**DCN1-like protein (DCUN1D5) in Gallus gallus [E1C9E9]**

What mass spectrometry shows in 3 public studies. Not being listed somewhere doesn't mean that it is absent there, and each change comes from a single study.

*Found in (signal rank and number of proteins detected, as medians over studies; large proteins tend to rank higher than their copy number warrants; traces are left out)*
- chondrogenic micromass culture — no. 3100 of 5900 (1 study)
- DT40 cells — no. 3200 of 6100 (1 study)
- midbrain — no. 3600 of 5800 (1 study)

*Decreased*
- day 15 vs day 1 of chondrogenic culture, in chondrogenic micromass cultures from chicken embryonic limb bud chondroprogenitor cells: 2.3-fold (n=3)
- day 6 vs day 1 of chondrogenic culture, in chondrogenic micromass cultures from chicken embryonic limb bud chondroprogenitor cells: 1.9-fold (n=3)